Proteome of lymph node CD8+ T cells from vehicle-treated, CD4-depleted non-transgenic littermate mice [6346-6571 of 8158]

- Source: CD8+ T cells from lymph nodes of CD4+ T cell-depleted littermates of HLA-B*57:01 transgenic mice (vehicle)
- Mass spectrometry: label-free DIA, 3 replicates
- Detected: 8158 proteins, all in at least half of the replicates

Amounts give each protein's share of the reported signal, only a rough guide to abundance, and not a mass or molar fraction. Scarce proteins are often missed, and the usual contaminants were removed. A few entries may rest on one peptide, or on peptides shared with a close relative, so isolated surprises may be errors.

Pex3 [Q9QXY9]: 2.7 ppm; Ppp2r3c [Q9JK24]: 2.7 ppm; Usp20 [Q8C6M1]: 2.7 ppm; Mtrf1 [Q8K126]: 2.7 ppm; Chchd5 [Q9CQP3]: 2.7 ppm; Tyw3 [Q8BSA9]: 2.7 ppm; Scap [Q6GQT6]: 2.7 ppm; Fastkd3 [Q8BSN9]: 2.7 ppm; Kdm5c [P41230]: 2.7 ppm; Smyd4 [Q8BTK5]: 2.7 ppm; Cmtm7 [Q9ESD6]: 2.7 ppm; Tmem120a [Q8C1E7]: 2.7 ppm; Rb1 [P13405]: 2.7 ppm; Brwd3 [A2AHJ4]: 2.7 ppm; Mgmt [P26187]: 2.7 ppm; Cpd [O89001]: 2.7 ppm; Slc25a40 [Q8BGP6]: 2.7 ppm.
Eme2 [Q56A04]: 2.7 ppm; Fam117b [Q3U3E2]: 2.7 ppm; Znf414 [Q9DCK4]: 2.7 ppm; Aasdh [Q80WC9]: 2.7 ppm; Slc38a1 [Q8K2P7]: 2.7 ppm; Ash1l [Q99MY8]: 2.7 ppm; Mrps2 [Q924T2]: 2.7 ppm; Ramp1 [Q9WTJ5]: 2.7 ppm; Tnfsf10 [P50592]: 2.7 ppm; Lgmn [O89017]: 2.7 ppm; Uncharacterized protein C15orf61 homolog (Q0VG49): 2.7 ppm; Gatc [Q8CBY0]: 2.7 ppm; Rint1 [Q8BZ36]: 2.7 ppm; Aqp3 [Q8R2N1]: 2.7 ppm; Traf4 [Q61382]: 2.7 ppm; Sergef [Q80YD6]: 2.7 ppm; Pcgf6 [Q99NA9]: 2.7 ppm.
Ear2 [P97425]: 2.7 ppm, found in 2 of 3; Zfyve27 [Q3TXX3]: 2.6 ppm; Myom3 [A2ABU4]: 2.6 ppm; Znf710 [Q3U288]: 2.6 ppm; Gpn3 [Q9D3W4]: 2.6 ppm; T-cell receptor beta chain V region CTL-F3 (P06320): 2.6 ppm; Tsen15 [Q8R3W5]: 2.6 ppm; Ralgapa2 [A3KGS3]: 2.6 ppm; Cep20 [Q9CZS3]: 2.6 ppm; St8sia1 [Q64687]: 2.6 ppm; Ak4 [Q9WUR9]: 2.6 ppm; Serpinb1b [Q8VHP7]: 2.6 ppm, found in 2 of 3; Arv1 [Q9D0U9]: 2.6 ppm; Dmac2 [Q9D7K5]: 2.6 ppm; Znf18 [Q810A1]: 2.6 ppm; Tnfrsf1b [P25119]: 2.6 ppm; Bcl3 [Q9Z2F6]: 2.6 ppm.
Mrpl42 [Q9CPV3]: 2.6 ppm; Mef2a [Q60929]: 2.6 ppm; Ndufab1 [Q9CR21]: 2.6 ppm; Gpr18 [Q8K1Z6]: 2.6 ppm; Arl5a [Q80ZU0]: 2.6 ppm; Prmt7 [Q922X9]: 2.6 ppm; Pias2 [Q8C5D8]: 2.6 ppm; Cyb561a3 [Q6P1H1]: 2.6 ppm; COA4 [Q8BT51]: 2.6 ppm; S100a6 [P14069]: 2.6 ppm; Rnf220 [Q6PDX6]: 2.6 ppm; Airim [Q499E6]: 2.6 ppm; Lyrm7 [Q9DA03]: 2.6 ppm; Cemip2 [Q5FWI3]: 2.6 ppm; Rmnd5b [Q91YQ7]: 2.6 ppm; Hip1 [Q8VD75]: 2.6 ppm; Znf428 [Q8C1M2]: 2.6 ppm.
Hck [P08103]: 2.6 ppm; Osbpl3 [Q9DBS9]: 2.6 ppm; Wdr13 [Q91V09]: 2.6 ppm; Dsp [E9Q557]: 2.6 ppm; Gps2 [Q921N8]: 2.6 ppm; Cd180 [Q62192]: 2.6 ppm; Zcchc4 [Q8BKW4]: 2.6 ppm; Cuedc2 [Q9CXX9]: 2.6 ppm; Phkb [Q7TSH2]: 2.6 ppm; Aldh3b1 [Q80VQ0]: 2.6 ppm; Apba3 [O88888]: 2.6 ppm; Phkg2 [Q9DB30]: 2.6 ppm; Rapgef4 [Q9EQZ6]: 2.6 ppm; Mib1 [Q80SY4]: 2.6 ppm; Flcn [Q8QZS3]: 2.6 ppm; Cd274 [Q9EP73]: 2.6 ppm; Hcst [Q9QUJ0]: 2.6 ppm.
Abhd2 [Q9QXM0]: 2.6 ppm; Wwp2 [Q9DBH0]: 2.6 ppm; Ccdc61 [Q3UJV1]: 2.6 ppm; Aktip [Q64362]: 2.6 ppm; Rnf141 [Q99MB7]: 2.6 ppm; Tbc1d7 [Q9D0K0]: 2.6 ppm; Taf4b [G5E8Z2]: 2.6 ppm; Tigd2 [Q0VBL1]: 2.6 ppm; Zdhhc5 [Q8VDZ4]: 2.6 ppm; Mid1 [O70583]: 2.6 ppm; Bcl7c [O08664]: 2.5 ppm; Myo1e [E9Q634]: 2.5 ppm; Samd4b [Q80XS6]: 2.5 ppm; Adck5 [Q80V03]: 2.5 ppm; Tmem268 [Q8R239]: 2.5 ppm; Med4 [Q9CQA5]: 2.5 ppm; Zbtb4 [Q5F293]: 2.5 ppm.
Rspry1 [Q8BVR6]: 2.5 ppm; Tmem185a [A2AF53]: 2.5 ppm, found in 2 of 3; Tor4a [Q8BH02]: 2.5 ppm; Fv1 [P70213]: 2.5 ppm; Gxylt1 [Q3UHH8]: 2.5 ppm; Lin52 [Q8CD94]: 2.5 ppm; Sh3bp2 [Q06649]: 2.5 ppm; Jmjd8 [Q3TA59]: 2.5 ppm; Abcb1b [P06795]: 2.5 ppm; Wasl [Q91YD9]: 2.5 ppm; Smpdl3b [P58242]: 2.5 ppm; Nadsyn1 [Q711T7]: 2.5 ppm; Cramp1 [Q6PG95]: 2.5 ppm; Lsm14b [Q8CGC4]: 2.5 ppm; Trdmt1 [O55055]: 2.5 ppm; Slc4a7 [Q8BTY2]: 2.5 ppm; Chad [O55226]: 2.5 ppm.
Igkv9-120 [P01639]: 2.5 ppm; Dipk1a [Q9D6I7]: 2.5 ppm; Snx10 [Q9CWT3]: 2.5 ppm; Fem1aa [Q9Z2G1]: 2.5 ppm; Cpq [Q9WVJ3]: 2.5 ppm; Gnb1l [Q9EQ15]: 2.5 ppm; Dhrs13 [Q5SS80]: 2.5 ppm; Nabp1 [Q8BGW5]: 2.5 ppm; Per1 [O35973]: 2.5 ppm; Unc93b1 [Q8VCW4]: 2.5 ppm; Zc3h10 [Q8R205]: 2.5 ppm; Naa80 [Q9R123]: 2.5 ppm; Sh2d1a [O88890]: 2.5 ppm; Ttc17 [E9PVB5]: 2.5 ppm; Incenp [Q9WU62]: 2.5 ppm; Steap3 [Q8CI59]: 2.5 ppm; Ube2s [Q921J4]: 2.5 ppm.
Rab20 [P35295]: 2.5 ppm; Mettl18 [Q9CZ09]: 2.5 ppm; Trmt13 [Q8BYH3]: 2.5 ppm; Ulk1 [O70405]: 2.5 ppm; Cox19 [Q8K0C8]: 2.5 ppm; Itga3 [Q62470]: 2.5 ppm, found in 2 of 3; Rufy3 [Q9D394]: 2.5 ppm; Bank1 [Q80VH0]: 2.4 ppm; Bcl9 [Q9D219]: 2.4 ppm; Kdm4c [Q8VCD7]: 2.4 ppm; Braf [P28028]: 2.4 ppm; Tjap1 [Q9DCD5]: 2.4 ppm; Rnf13 [O54965]: 2.4 ppm; Fdft1 [P53798]: 2.4 ppm; Mpo [P11247]: 2.4 ppm; Tstd3 [Q9D0B5]: 2.4 ppm; D2hgdh [Q8CIM3]: 2.4 ppm.
Pnkd [Q69ZP3]: 2.4 ppm; Rufy2 [Q8R4C2]: 2.4 ppm; Nsg2 [P47759]: 2.4 ppm; Fut11 [Q8BHC9]: 2.4 ppm; Sik2 [Q8CFH6]: 2.4 ppm; Kif4 [P33174]: 2.4 ppm; Wdr53 [Q9DB94]: 2.4 ppm; Gpm6b [P35803]: 2.4 ppm; Ssh1 [Q76I79]: 2.4 ppm; Plxnd1 [Q3UH93]: 2.4 ppm; R3hcc1 [Q8BSI6]: 2.4 ppm; Zfand1 [Q8BFR6]: 2.4 ppm; Casp9 [Q8C3Q9]: 2.4 ppm; UPF0415 protein C7orf25 homolog (Q91WD4): 2.4 ppm; Rnf111 [Q99ML9]: 2.4 ppm; Micu2 [Q8CD10]: 2.4 ppm; Ift140 [E9PY46]: 2.4 ppm.
Themis2 [Q91YX0]: 2.4 ppm; Fem1b [Q9Z2G0]: 2.4 ppm; Plekho1 [Q9JIY0]: 2.4 ppm; Itfg1 [Q99KW9]: 2.4 ppm; Abhd13 [Q80UX8]: 2.4 ppm; Tmem143 [Q8VD26]: 2.4 ppm; Ak6 [Q8VCP8]: 2.4 ppm; Atp8b2 [P98199]: 2.4 ppm; Psmb7 [P70195]: 2.4 ppm; Rnf34 [Q99KR6]: 2.4 ppm; Rpain [Q9CWY9]: 2.4 ppm; Aif1 [O70200]: 2.4 ppm; Pip5k1c [O70161]: 2.4 ppm; Slx4ip [Q9D7Y9]: 2.4 ppm; Traf3 [Q60803]: 2.4 ppm; Ube3d [Q8BX13]: 2.4 ppm; Snrnp48 [Q9D361]: 2.4 ppm.
Znf394 [Q9Z1D9]: 2.4 ppm; Bid [P70444]: 2.4 ppm; Lrrc45 [Q8CIM1]: 2.4 ppm; Rnf6 [Q9DBU5]: 2.4 ppm; Pilra [Q2YFS3]: 2.4 ppm; Gzma [P11032]: 2.4 ppm; Eln [P54320]: 2.4 ppm; Pak4 [Q8BTW9]: 2.4 ppm; Sap30l [Q5SQF8]: 2.4 ppm; Znf276 [Q8CE64]: 2.4 ppm; Clec16a [Q80U30]: 2.4 ppm; Tmem134 [Q8R0J4]: 2.4 ppm; Tdp2 [Q9JJX7]: 2.4 ppm; Tfe3 [Q64092]: 2.4 ppm; Mindy3 [Q9CV28]: 2.4 ppm; Cd96 [Q3U0X8]: 2.4 ppm; Neurl3 [Q8CJC5]: 2.4 ppm.
Jmy [Q9QXM1]: 2.4 ppm; Kdm6b [Q5NCY0]: 2.4 ppm; Klhl22 [Q99JN2]: 2.4 ppm; Erf [P70459]: 2.3 ppm; Slamf1 [Q9QUM4]: 2.3 ppm; Pex5 [O09012]: 2.3 ppm; Usp1 [Q8BJQ2]: 2.3 ppm; Meis3 [P97368]: 2.3 ppm; Zfyve16 [Q80U44]: 2.3 ppm; Cnnm3 [Q32NY4]: 2.3 ppm; Il2ra [P01590]: 2.3 ppm; Rara [P11416]: 2.3 ppm; Unkl [Q5FWH2]: 2.3 ppm; Myh4 [Q5SX39]: 2.3 ppm, found in 2 of 3; Rnf146 [Q9CZW6]: 2.3 ppm; Myo6 [Q64331]: 2.3 ppm; Hyls1 [Q9CXX0]: 2.3 ppm.
Atp6v0a1 [Q9Z1G4]: 2.3 ppm; Wfs1 [P56695]: 2.3 ppm; Notch1 [Q01705]: 2.3 ppm; Pdlim4 [P70271]: 2.3 ppm; Cptp [Q8BS40]: 2.3 ppm.